Fucose

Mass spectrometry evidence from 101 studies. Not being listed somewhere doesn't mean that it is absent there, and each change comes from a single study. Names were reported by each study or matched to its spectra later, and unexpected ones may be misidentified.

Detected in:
- blood serum (Mus musculus): 15 studies
- blood plasma (Homo sapiens): 8 studies
- blood serum (Homo sapiens): 8 studies
- liver (Mus musculus): 7 studies
- feces (Homo sapiens): 5 studies
- urine (Homo sapiens): 5 studies
- blood plasma (Mus musculus): 5 studies
- kidney (Mus musculus): 3 studies
- feces (Mus musculus): 3 studies
- cerebrospinal fluid (Homo sapiens): 2 studies
- liver (Homo sapiens): 2 studies
- saliva (Homo sapiens): 2 studies
- leaf (Lactuca sativa): 2 studies
- urine (Mus musculus): 2 studies
- skeletal muscle (Mus musculus): 2 studies
- heart (Mus musculus): 2 studies
- feces (microbial community with Homo sapiens): 2 studies
- cultured cells (Acinetobacter johnsonii): 1 study
- cultured cells (Acinetobacter radioresistens): 1 study
- bulb (Allium sativum): 1 study
- inflorescence (Arabidopsis thaliana): 1 study
- leaf (Arabidopsis thaliana): 1 study
- root (Arabidopsis thaliana): 1 study
- cultured cells (Beauveria bassiana): 1 study
- blood plasma (Bos taurus): 1 study
- uterine fluid (Bos taurus): 1 study
- duodenum (Canis lupus familiaris): 1 study
- ileum (Canis lupus familiaris): 1 study
- colon (Canis lupus familiaris): 1 study
- rectum (Canis lupus familiaris): 1 study
- larva (Duponchelia fovealis): 1 study
- larva (Duponchelia fovealis with Beauveria bassiana): 1 study
- fruit (Eriobotrya japonica): 1 study
- cultured cells (Escherichia coli): 1 study
- feces (Felis catus): 1 study
- fruit (Fragaria x ananassa): 1 study
- PC-3 cells (Homo sapiens): 1 study
- cord blood plasma (Homo sapiens): 1 study
- K562 cells (Homo sapiens): 1 study
- breast milk (Homo sapiens): 1 study
- feces (Homo sapiens with microbial community): 1 study
- fibroblasts (Homo sapiens): 1 study
- BT-474 cells (Homo sapiens): 1 study
- cerebellum (Homo sapiens): 1 study
- inferior temporal gyrus (Homo sapiens): 1 study
- rectal tumor (Homo sapiens): 1 study
- HEK293 cells (Homo sapiens): 1 study
- vitreous humor (Homo sapiens): 1 study
- HEK293T cells (Homo sapiens): 1 study
- fruit (Malus domestica): 1 study
- blood plasma (Mirounga angustirostris): 1 study
- bone marrow (Mus musculus): 1 study
- lung (Mus musculus): 1 study
- blood serum (Mus musculus with Pseudomonas aeruginosa): 1 study
- bone marrow-derived macrophages (Mus musculus): 1 study
- cecal contents (Mus musculus with Clostridium sporogenes): 1 study
- feces (Mus musculus with Clostridium sporogenes): 1 study
- soft tissue sarcoma (Mus musculus): 1 study
- brain (Mus musculus): 1 study
- cerebrospinal fluid (Mus musculus): 1 study
- heart ventricle (Mus musculus): 1 study
- subcutaneous adipose tissue (Mus musculus): 1 study
- cecal contents (Mus musculus): 1 study
- spleen (Mus musculus): 1 study
- colon contents (Mus musculus): 1 study
- embryonic liver (Mus musculus): 1 study
- embryonic cerebrospinal fluid (Mus musculus): 1 study
- colon mucosa (Mus musculus): 1 study
- feces (Mus musculus with Limosilactobacillus reuteri): 1 study
- splenic Tfh cells (Mus musculus): 1 study
- leaf (Ocimum basilicum): 1 study
- fruit (Phoenix dactylifera): 1 study
- duodenum (Rattus norvegicus): 1 study
- ileum (Rattus norvegicus): 1 study
- esophageal epithelium (Rattus norvegicus): 1 study
- bone mesenchymal stem cells (Rattus norvegicus): 1 study
- fruit (Solanum lycopersicum): 1 study
- feces (Sus scrofa): 1 study
- wine (Vitis vinifera): 1 study
- feces (microbial community with Canis lupus familiaris): 1 study

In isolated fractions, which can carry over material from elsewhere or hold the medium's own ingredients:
- cultured cells, culture medium (Acinetobacter johnsonii): 1 study
- cultured cells, culture medium (Acinetobacter radioresistens): 1 study
- cultured cells, culture medium (Escherichia coli): 1 study

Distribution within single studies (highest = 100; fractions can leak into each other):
- Canis lupus familiaris: colon 100, rectum 68, ileum 36, duodenum 19

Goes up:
- blood plasma of non-obese diabetic (NOD) mice | type 1 diabetes (hyperglycemic) vs non-diabetic | 2.1x (n=30)
- serum of 15-month-old male mice | 16 h fast vs fed, wild type | 1.8x (n=6)
- serum of 15-month-old male mice | 16 h fast vs fed, SIRT1 overexpression | 1.7x (n=7)
- serum of 15-month-old male mice | 16 h fast vs fed, SIRT6 overexpression | 1.6x (n=6)
- serum of 15-month-old male mice | 4 h fast vs fed, SIRT6 overexpression | 1.5x (n=6)
- serum of adult male mice | 24 h fasted vs fed, both saline-treated | 1.5x (n=4)
- serum of female C57BL/6J mice bearing subcutaneous tumors | low-fiber purified diet vs chow, both with anti-PD-1 | 2.5x (n=8)
- primary bone mesenchymal stem cells of young male rats cultured on titanium substrates | BPTES@MNT/PGA-coated titanium vs plain titanium | 1.7x (n=3)
- cecum content of 12-week-old mice | simplified microbiota colonization vs germ-free | 54x (n=8)
- cecum content of 12-week-old mice | SPF microbiota colonization vs germ-free | 5.9x (n=7)
- luminal contents of the cecum of C57BL/6 mice | amoxicillin vs vehicle | 18x (n=6)
- luminal contents of the colon of C57BL/6 mice | amoxicillin vs vehicle | 5.3x (n=5)
- stool of people with primary Clostridioides difficile infection | week 2 vs week 1 after diagnosis | 1.7x (n=46)
- stool of people with primary Clostridioides difficile infection | week 4 vs week 1 after diagnosis | 1.9x (n=36)
- human K562 cells | 1000 nM methotrexate (24 h) vs vehicle | 4x (n=10)

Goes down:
- serum of 12-week-old mice | SPF microbiota colonization vs germ-free | 1.5x (n=6)
- blood serum of female BALB/c nude mice bearing MDA-MB-231 breast cancer xenografts | doxorubicin plus 5-fluorouracil vs untreated | 2.7x (n=5)
- feces of children | 14 months vs 6 months of age | 4x (n=192)
- spleen of 12-week-old mice | SPF microbiota colonization vs germ-free | 1.6x (n=7)

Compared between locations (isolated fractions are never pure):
- intestinal contents of healthy adult dogs | colon vs ileum | 6.2x higher (n=6)